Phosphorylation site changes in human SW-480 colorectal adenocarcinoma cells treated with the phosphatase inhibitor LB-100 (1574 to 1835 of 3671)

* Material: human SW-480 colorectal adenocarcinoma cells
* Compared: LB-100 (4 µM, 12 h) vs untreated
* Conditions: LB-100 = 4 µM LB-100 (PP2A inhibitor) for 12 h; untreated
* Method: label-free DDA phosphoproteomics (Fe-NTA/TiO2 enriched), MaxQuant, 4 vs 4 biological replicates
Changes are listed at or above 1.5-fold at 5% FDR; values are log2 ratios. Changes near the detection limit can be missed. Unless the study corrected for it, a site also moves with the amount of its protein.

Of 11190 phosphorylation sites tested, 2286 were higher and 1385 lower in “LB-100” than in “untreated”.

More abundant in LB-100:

| Symbol | Residue | Accession | Log2 fold change | Same direction in | q |
| --- | --- | --- | --- | --- | --- |
| MKI67 | S1207 | P46013 | +1.4 | 4/4 | 0.0002 |
| PIMREG | S16 | Q9BSJ6 | +1.4 | 4/4 | 0.0003 |
| C18orf21 | T139 | Q32NC0 | +1.4 | 4/4 | 0.0008 |
| KRT8 | S274 | P05787 | +1.4 | 4/4 | 0.0004 |
| WDR47 | T542 | O94967 | +1.4 | 2/2 | 0.02 |
| CDCA3 | S222 | Q99618 | +1.4 | 3/3 | 0.009 |
| EHMT2 | S350 | Q96KQ7 | +1.4 | 4/4 | 0.02 |
| RPRD2 | S1099 | Q5VT52 | +1.4 | 4/4 | 0.0001 |
| MAP4 | T571 | P27816 | +1.4 | 4/4 | 3e-05 |
| EHD3 | S479 | Q9NZN3 | +1.4 | 4/4 | 0.0004 |
| NPM1 | S139 | P06748 | +1.4 | 4/4 | 0.002 |
| TOPORS | S9 | Q9NS56 | +1.4 | 3/3 | 0.001 |
| DCBLD2 | S598 | Q96PD2 | +1.4 | 2/2 | 0.02 |
| SLBP | S182 | Q14493 | +1.4 | 4/4 | 0.0001 |
| RSL1D1 | S314 | O76021 | +1.4 | 2/2 | 0.02 |
| HNRNPLL | S68 | Q8WVV9 | +1.4 | 4/4 | 0.01 |
| STAG2 | T1112 | Q8N3U4 | +1.4 | 4/4 | 0.005 |
| TJP2 | T455 | Q9UDY2 | +1.4 | 4/4 | 0.0003 |
| DOCK5 | S1756 | Q9H7D0 | +1.4 | 4/4 | 0.0008 |
| SUPT16H | S650 | Q9Y5B9 | +1.4 | 4/4 | 0.002 |
| KIF1A | S416 | Q12756 | +1.4 | 4/4 | 0.0001 |
| KRT18 | S420 | P05783 | +1.4 | 4/4 | 0.02 |
| SPAG9 | T276 | O60271 | +1.4 | 4/4 | 0.003 |
| ANLN | S449 | Q9NQW6 | +1.4 | 4/4 | 0.0004 |
| PHLDB1 | S489 | Q86UU1 | +1.4 | 4/4 | 0.02 |
| MKI67 | T1335 | P46013 | +1.4 | 4/4 | 0.0002 |
| PPFIBP1 | S636 | Q86W92 | +1.4 | 4/4 | 9e-05 |
| MAP1B | T2305 | P46821 | +1.4 | 4/4 | 0.005 |
| AAK1 | S21 | Q2M2I8 | +1.4 | 4/4 | 0.002 |
| AAK1 | T389 | Q2M2I8 | +1.4 | 4/4 | 0.002 |
| TNIK | T1036 | Q9UKE5 | +1.4 | 4/4 | 0.0002 |
| PPFIA1 | S763 | Q13136 | +1.4 | 4/4 | 7e-05 |
| CPSF1 | S766 | Q10570 | +1.4 | 4/4 | 0.0006 |
| INCENP | T478 | Q9NQS7 | +1.4 | 2/2 | 0.003 |
| HDAC7 | S109 | Q8WUI4 | +1.4 | 4/4 | 0.002 |
| MDC1 | S1797 | Q14676 | +1.4 | 3/3 | 0.003 |
| KNOP1 | S96 | Q1ED39 | +1.4 | 2/2 | 0.03 |
| AFAP1L2 | S651 | Q8N4X5 | +1.4 | 3/3 | 0.02 |
| SPAG9 | T586 | O60271 | +1.4 | 4/4 | 0.004 |
| NPAT | S1296 | Q14207 | +1.4 | 4/4 | 0.02 |
| ARHGEF10 | S379 | O15013 | +1.4 | 3/3 | 0.004 |
| PPP1R13L | S358 | Q8WUF5 | +1.4 | 3/3 | 0.0002 |
| EXOC4 | S32 | Q96A65 | +1.4 | 4/4 | 0.0009 |
| JUN/JUND | S73 | P05412 | +1.4 | 4/4 | 0.0003 |
| ATXN2L | S306 | Q8WWM7 | +1.4 | 4/4 | 6e-05 |
| UCK2 | S254 | Q9BZX2 | +1.4 | 3/3 | 0.03 |
| RSRC2 | S222 | Q7L4I2 | +1.4 | 4/4 | 0.03 |
| KIF5B | S933 | P33176 | +1.4 | 4/4 | 0.004 |
| SARG | S385 | Q9BW04 | +1.4 | 4/4 | 0.0005 |
| SET | S7 | Q01105 | +1.4 | 4/4 | 0.005 |
| VAPB | T150 | O95292 | +1.4 | 4/4 | 9e-05 |
| FLNA | S1084 | P21333 | +1.4 | 4/4 | 4e-05 |
| RBM39 | S117 | Q14498 | +1.4 | 4/4 | 0.008 |
| AHNAK | S41 | Q09666 | +1.4 | 4/4 | 8e-05 |
| ARL6IP6 | S65 | Q8N6S5 | +1.4 | 4/4 | 8e-05 |
| MKI67 | T1991 | P46013 | +1.4 | 4/4 | 0.0004 |
| AHNAK | T3716 | Q09666 | +1.4 | 4/4 | 0.0007 |
| DCBLD2 | T593 | Q96PD2 | +1.4 | 4/4 | 0.04 |
| EIF4G1 | S1092 | Q04637 | +1.4 | 4/4 | 0.005 |
| WBP4 | S277 | O75554 | +1.4 | 4/4 | 0.01 |
| PPIL4 | S393 | Q8WUA2 | +1.4 | 4/4 | 0.002 |
| EIF2S2 | S105 | P20042 | +1.4 | 2/2 | 0.03 |
| MYO9B | S1354 | Q13459 | +1.4 | 4/4 | 6e-05 |
| H1-5 | T11 | P16401 | +1.4 | 4/4 | 6e-05 |
| CCDC9 | S202 | Q9Y3X0 | +1.4 | 4/4 | 0.004 |
| KCTD5 | S10 | Q9NXV2 | +1.4 | 4/4 | 0.0001 |
| NSDHL | T22 | Q15738 | +1.4 | 2/2 | 0.01 |
| TCOF1 | T533 | Q13428 | +1.4 | 4/4 | 0.0001 |
| AKAP12 | S598 | Q02952 | +1.4 | 4/4 | 0.0002 |
| HJURP | S486 | Q8NCD3 | +1.4 | 4/4 | 0.004 |
| MKI67 | T2406 | P46013 | +1.4 | 4/4 | 4e-05 |
| CEP131 | S35 | Q9UPN4 | +1.4 | 4/4 | 0.0003 |
| TNKS1BP1 | S1073 | Q9C0C2 | +1.4 | 4/4 | 0.0003 |
| RAB8A | S181 | P61006 | +1.4 | 4/4 | 0.04 |
| MPRIP | S365 | Q6WCQ1 | +1.4 | 4/4 | 0.03 |
| AHNAK | S332 | Q09666 | +1.4 | 4/4 | 0.0008 |
| MACROH2A1 | T129 | O75367 | +1.4 | 4/4 | 0.0006 |
| FOSL2 | S230 | P15408 | +1.4 | 4/4 | 0.002 |
| SPTBN1 | S2358 | Q01082 | +1.4 | 4/4 | 0.0009 |
| PKP3 | T571 | Q9Y446 | +1.4 | 3/3 | 0.003 |
| BCL10 | S138 | O95999 | +1.4 | 4/4 | 0.0002 |
| NCAPD2 | S585 | Q15021 | +1.4 | 4/4 | 0.002 |
| MKI67 | T1383 | P46013 | +1.4 | 4/4 | 0.002 |
| AKAP12 | S629 | Q02952 | +1.4 | 4/4 | 0.0001 |
| AFF4 | S487 | Q9UHB7 | +1.4 | 4/4 | 0.02 |
| TP53BP1 | S1673 | Q12888 | +1.4 | 2/2 | 0.009 |
| AKAP12 | S381 | Q02952 | +1.4 | 4/4 | 0.003 |
| ANLN | S642 | Q9NQW6 | +1.4 | 4/4 | 0.02 |
| MPRIP | S360 | Q6WCQ1 | +1.4 | 3/3 | 0.002 |
| WASHC2A | S314 | Q641Q2 | +1.4 | 2/2 | 0.004 |
| FAM83H | T1065 | Q6ZRV2 | +1.4 | 4/4 | 0.02 |
| PRKAR1A | S77 | P10644 | +1.4 | 4/4 | 0.0002 |
| PTPN14 | S642 | Q15678 | +1.4 | 4/4 | 0.03 |
| ARHGAP35 | S589 | Q9NRY4 | +1.4 | 4/4 | 0.0007 |
| PPM1H | S221 | Q9ULR3 | +1.4 | 4/4 | 0.004 |
| SETX | S1621 | Q7Z333 | +1.4 | 4/4 | 0.0001 |
| POM121C/POM121 | S355 | A8CG34 | +1.4 | 3/3 | 0.05 |
| SPAG9 | T292 | O60271 | +1.4 | 4/4 | 0.002 |
| NUP93 | S52 | Q8N1F7 | +1.4 | 4/4 | 0.0009 |
| STAU2 | S440 | Q9NUL3 | +1.4 | 4/4 | 0.0001 |
| SNRNP200 | S26 | O75643 | +1.4 | 4/4 | 0.0005 |
| KIF15 | T1144 | Q9NS87 | +1.4 | 4/4 | 0.01 |
| GATAD2A | S598 | Q86YP4 | +1.4 | 4/4 | 0.0001 |
| TEX10 | T29 | Q9NXF1 | +1.4 | 3/3 | 0.001 |
| PSIP1 | T141 | O75475 | +1.4 | 4/4 | 9e-05 |
| PARP4 | S1713 | Q9UKK3 | +1.4 | 4/4 | 0.0002 |
| ARHGAP5 | S1202 | Q13017 | +1.4 | 2/2 | 0.009 |
| LBH | S63 | Q53QV2 | +1.4 | 4/4 | 0.0004 |
| ADAM17 | T735 | P78536 | +1.4 | 4/4 | 0.0004 |
| TANC1 | S465 | Q9C0D5 | +1.4 | 4/4 | 0.005 |
| NRDC | S94 | O43847 | +1.4 | 4/4 | 0.005 |
| NEPRO | S265 | Q6NW34 | +1.4 | 4/4 | 0.001 |
| RBM3 | S147 | P98179 | +1.4 | 4/4 | 0.002 |
| PCF11 | S624 | O94913 | +1.4 | 4/4 | 0.008 |
| CTNND1 | T906 | O60716 | +1.4 | 4/4 | 0.0006 |
| NPM1 | S243 | P06748 | +1.4 | 4/4 | 0.0001 |
| BCAR3 | S76 | O75815 | +1.4 | 3/3 | 0.001 |
| PDLIM4 | S120 | P50479 | +1.4 | 4/4 | 0.0009 |
| ZC3HC1 | S329 | Q86WB0 | +1.3 | 4/4 | 0.004 |
| STIP1 | S481 | P31948 | +1.3 | 4/4 | 0.02 |
| ELAVL1 | S202 | Q15717 | +1.3 | 4/4 | 0.0005 |
| NEMP1 | S368 | O14524 | +1.3 | 4/4 | 0.0003 |
| NOP56 | S563 | O00567 | +1.3 | 4/4 | 6e-05 |
| PRIM2 | T470 | P49643 | +1.3 | 4/4 | 0.0003 |
| KIF21A | S853 | Q7Z4S6 | +1.3 | 4/4 | 0.0003 |
| ABI1 | S216 | Q8IZP0 | +1.3 | 2/2 | 0.008 |
| H1-0 | S5 | P07305 | +1.3 | 3/3 | 0.006 |
| PCF11 | S794 | O94913 | +1.3 | 4/4 | 0.001 |
| AKAP11 | S18 | Q9UKA4 | +1.3 | 4/4 | 0.0004 |
| LLGL2 | S965 | Q6P1M3 | +1.3 | 4/4 | 0.001 |
| JPT1 | S17 | Q9UK76 | +1.3 | 2/2 | 0.004 |

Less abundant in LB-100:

| Gene name | Residue | Protein id | Log2 fold change | Same direction in | q |
| --- | --- | --- | --- | --- | --- |
| XRCC1 | T453 | P18887 | -0.8 | 4/4 | 0.002 |
| SRSF5 | S229 | Q13243 | -0.8 | 4/4 | 0.008 |
| SAP130 | S855 | Q9H0E3 | -0.8 | 4/4 | 0.04 |
| SF3B2 | S431 and/or S435 and/or S436 | Q13435 | -0.8 | 4/4 | 0.005 |
| C2CD3 | S2132 | Q4AC94 | -0.8 | 3/3 | 0.007 |
| TRIM24 | S744 | O15164 | -0.8 | 3/3 | 0.04 |
| GIT1 | S385 | Q9Y2X7 | -0.8 | 4/4 | 0.01 |
| MFAP1 | S133 | P55081 | -0.8 | 4/4 | 0.02 |
| BAZ1B | S705 | Q9UIG0 | -0.8 | 4/4 | 0.002 |
| PSIP1 | S275 | O75475 | -0.8 | 4/4 | 0.006 |
| HDAC2 | S422 | Q92769 | -0.8 | 4/4 | 0.02 |
| EPB41L1 | T686 | Q9H4G0 | -0.8 | 4/4 | 0.002 |
| FAM169A | S635 | Q9Y6X4 | -0.8 | 4/4 | 0.02 |
| INCENP | S263 | Q9NQS7 | -0.8 | 4/4 | 0.0002 |
| SNRNP70 | S320 | P08621 | -0.8 | 4/4 | 0.002 |
| ZNF609 | S842 | O15014 | -0.8 | 4/4 | 0.005 |
| SRRM1 | S743 | Q8IYB3 | -0.8 | 3/3 | 0.01 |
| CDYL | S88 | Q9Y232 | -0.8 | 3/3 | 0.005 |
| SRSF7 | S192 | Q16629 | -0.8 | 4/4 | 0.0004 |
| AHCTF1 | S1222 | Q8WYP5 | -0.8 | 4/4 | 0.002 |
| SIPA1L1 | S1549 | O43166 | -0.8 | 4/4 | 0.009 |
| CHD7 | S2559 | Q9P2D1 | -0.8 | 4/4 | 0.005 |
| LEMD3 | S144 | Q9Y2U8 | -0.8 | 4/4 | 0.001 |
| BUD13 | S163 | Q9BRD0 | -0.8 | 4/4 | 0.001 |
| MSH6 | S227 | P52701 | -0.8 | 3/3 | 0.005 |
| MCM3 | S672 | P25205 | -0.8 | 4/4 | 0.01 |
| TCOF1 | S1227 | Q13428 | -0.8 | 2/2 | 0.03 |
| PLEKHA7 | S612 | Q6IQ23 | -0.8 | 3/3 | 0.01 |
| STK32C | S18 | Q86UX6 | -0.8 | 2/2 | 0.03 |
| SNX9 | S116 | Q9Y5X1 | -0.8 | 2/2 | 0.02 |
| HNRNPD | S80 | Q14103 | -0.8 | 4/4 | 0.03 |
| SRRM1 | S463 | Q8IYB3 | -0.8 | 4/4 | 0.03 |
| SRRM2 | S398 | Q9UQ35 | -0.8 | 4/4 | 0.001 |
| MKI67 | S1376 | P46013 | -0.8 | 4/4 | 0.002 |
| SRRM1 | T220 | Q8IYB3 | -0.8 | 4/4 | 0.0006 |
| TRPM7 | T555 | Q96QT4 | -0.8 | 2/2 | 0.01 |
| ENTR1 | S247 | Q96C92 | -0.8 | 4/4 | 0.002 |
| G3BP1 | S149 | Q13283 | -0.8 | 4/4 | 0.05 |
| PHRF1 | S1128 | Q9P1Y6 | -0.8 | 3/3 | 0.008 |
| PLEKHA3 | S244 | Q9HB20 | -0.8 | 4/4 | 0.002 |
| CHD3 | S1601 | Q12873 | -0.8 | 4/4 | 0.03 |
| CBFA2T2 | S409 | O43439 | -0.8 | 4/4 | 0.01 |
| DOCK7 | S900 | Q96N67 | -0.8 | 4/4 | 0.01 |
| SLF2 | S68 | Q8IX21 | -0.8 | 3/3 | 0.03 |
| TRIM24 | S1025 and/or S1028 | O15164 | -0.8 | 4/4 | 0.003 |
| ZDHHC14 | S455 | Q8IZN3 | -0.8 | 4/4 | 0.01 |
| SATB2 | S594 | Q9UPW6 | -0.8 | 2/2 | 0.007 |
| PHLDB2 | S73 | Q86SQ0 | -0.8 | 4/4 | 0.004 |
| TBC1D2 | S920 | Q9BYX2 | -0.8 | 3/3 | 0.009 |
| HDAC1 | S393 | Q13547 | -0.8 | 4/4 | 0.0005 |
| ZFC3H1 | S1303 | O60293 | -0.8 | 4/4 | 0.004 |
| PPIG | S745 | Q13427 | -0.8 | 4/4 | 0.007 |
| ZFP91 | S103 | Q96JP5 | -0.8 | 4/4 | 0.03 |
| NOP58 | S514 | Q9Y2X3 | -0.8 | 4/4 | 0.001 |
| ZNF768 | S83 | Q9H5H4 | -0.8 | 4/4 | 0.002 |
| SRSF9 | S211 | Q13242 | -0.8 | 4/4 | 0.001 |
| HTATSF1 | S607 | O43719 | -0.8 | 4/4 | 0.04 |
| ATXN7L3 | S281 | Q14CW9 | -0.8 | 4/4 | 0.02 |
| MYH9 | S1943 | P35579 | -0.8 | 4/4 | 0.006 |
| UNC93B1 | S547 | Q9H1C4 | -0.8 | 4/4 | 0.02 |
| LEO1 | S607 and/or S608 and/or S610 | Q8WVC0 | -0.8 | 3/3 | 0.05 |
| ABCC4 | T646 | O15439 | -0.8 | 4/4 | 0.002 |
| CDCA7L | S117 | Q96GN5 | -0.8 | 4/4 | 0.003 |
| KRI1 | S171 | Q8N9T8 | -0.8 | 4/4 | 0.002 |
| RUNX2 | S28 | Q13950 | -0.8 | 4/4 | 0.003 |
| BCL11A | S86 | Q9H165 | -0.8 | 4/4 | 0.0007 |
| AEBP2 | S24 | Q6ZN18 | -0.8 | 4/4 | 0.01 |
| BUD13 | T159 | Q9BRD0 | -0.8 | 4/4 | 0.003 |
| PDS5B | T1370 | Q9NTI5 | -0.8 | 4/4 | 0.03 |
| SNX17 | S421 | Q15036 | -0.8 | 2/2 | 0.01 |
| VIRMA | S222 | Q69YN4 | -0.8 | 4/4 | 0.009 |
| PWWP2A | S81 | Q96N64 | -0.8 | 4/4 | 0.0005 |
| NCOR2 | T553 and/or S554 | Q9Y618 | -0.8 | 4/4 | 0.02 |
| FBXO28 | S344 | Q9NVF7 | -0.8 | 4/4 | 0.004 |
| PRP4K | S431 | Q13523 | -0.8 | 4/4 | 0.003 |
| H1-4/H1-3/H1-2 | S58 | P10412 | -0.8 | 4/4 | 0.003 |
| ATAD5 | S44 | Q96QE3 | -0.8 | 4/4 | 0.002 |
| DNMT1 | S127 | P26358 | -0.8 | 4/4 | 0.005 |
| SRRM2 | S1110 | Q9UQ35 | -0.8 | 4/4 | 0.02 |
| SHROOM3 | S439 | Q8TF72 | -0.8 | 4/4 | 0.002 |
| EPS8 | S662 | Q12929 | -0.8 | 4/4 | 0.004 |
| CHAF1A | S951 | Q13111 | -0.8 | 4/4 | 0.008 |
| ZNF217 | S441 and/or S445 | O75362 | -0.8 | 2/2 | 0.03 |
| ZNF609 | S849 | O15014 | -0.8 | 4/4 | 0.04 |
| CHAF1B | T433 | Q13112 | -0.8 | 4/4 | 0.007 |
| ESYT2 | T705 | A0FGR8 | -0.8 | 4/4 | 0.02 |
| NKTR | S463 | P30414 | -0.8 | 4/4 | 0.001 |
| RAI14 | S281 | Q9P0K7 | -0.8 | 4/4 | 0.001 |
| PRRC2B | S556 | Q5JSZ5 | -0.8 | 4/4 | 0.001 |
| SLC20A1 | S265 | Q8WUM9 | -0.8 | 4/4 | 0.0004 |
| CHAMP1 | S432 | Q96JM3 | -0.8 | 4/4 | 0.004 |
| EMD | S141 | P50402 | -0.8 | 4/4 | 0.01 |
| SNTB1 | S219 | Q13884 | -0.8 | 4/4 | 0.002 |
| BAZ1B | S708 | Q9UIG0 | -0.8 | 4/4 | 0.002 |
| HPS5 | S461 | Q9UPZ3 | -0.8 | 3/3 | 0.03 |
| SUDS3 | S45 | Q9H7L9 | -0.8 | 4/4 | 0.008 |
| SF3B2 | S861 | Q13435 | -0.8 | 3/3 | 0.02 |
| RGPD3/RGPD5/RANBP2/… | S1033 | A6NKT7 | -0.7 | 4/4 | 0.002 |
| BRD9 | S56 | Q9H8M2 | -0.7 | 3/3 | 0.03 |
| ATF7IP | S113 | Q6VMQ6 | -0.7 | 4/4 | 0.03 |
| IWS1 | T67 | Q96ST2 | -0.7 | 4/4 | 0.04 |
| NOP14 | S96 | P78316 | -0.7 | 4/4 | 0.0005 |
| PCM1 | S65 | Q15154 | -0.7 | 4/4 | 0.001 |
| ZC3H18 | S94 | Q86VM9 | -0.7 | 4/4 | 0.03 |
| HNRNPUL2 | S655 | Q1KMD3 | -0.7 | 2/2 | 0.03 |
| ATRX | S92 | P46100 | -0.7 | 4/4 | 0.004 |
| ACIN1 | S898 | Q9UKV3 | -0.7 | 4/4 | 0.005 |
| L3MBTL2 | S689 | Q969R5 | -0.7 | 4/4 | 0.007 |
| KDM2B | S445 | Q8NHM5 | -0.7 | 3/3 | 0.01 |
| AEBP2 | S18 | Q6ZN18 | -0.7 | 4/4 | 0.03 |
| PPIG | S744 and/or S753 | Q13427 | -0.7 | 4/4 | 0.03 |
| SMARCA2 | S1572 | P51531 | -0.7 | 4/4 | 0.0005 |
| FYTTD1 | S16 | Q96QD9 | -0.7 | 4/4 | 0.001 |
| UHRF1 | S91 | Q96T88 | -0.7 | 4/4 | 0.002 |
| PTPN14 | S486 | Q15678 | -0.7 | 3/3 | 0.005 |
| LEO1 | S296 | Q8WVC0 | -0.7 | 4/4 | 0.002 |
| AKT1 | S124 | P31749 | -0.7 | 4/4 | 0.04 |
| SRSF9 | S216 | Q13242 | -0.7 | 4/4 | 0.01 |
| SETD1A | T562 | O15047 | -0.7 | 3/3 | 0.006 |
| ZFHX3 | S2795 | Q15911 | -0.7 | 4/4 | 0.003 |
| ALKBH5 | S69 | Q6P6C2 | -0.7 | 4/4 | 0.003 |
| ZC3H13 | S325 | Q5T200 | -0.7 | 4/4 | 0.009 |
| FZD6 | S653 | O60353 | -0.7 | 2/2 | 0.02 |
| SORBS1 | S328 | Q9BX66 | -0.7 | 3/3 | 0.02 |
| DHX16 | S103 | O60231 | -0.7 | 4/4 | 0.0007 |
| ERGIC3 | S116 | Q9Y282 | -0.7 | 4/4 | 0.01 |
| MECP2 | S80 | P51608 | -0.7 | 3/3 | 0.01 |
| NKAP | S9 | Q8N5F7 | -0.7 | 4/4 | 0.02 |
| FNDC3A | S203 | Q9Y2H6 | -0.7 | 4/4 | 0.001 |
| RAD18 | S471 | Q9NS91 | -0.7 | 4/4 | 0.002 |
| RLF | S1628 | Q13129 | -0.7 | 4/4 | 0.05 |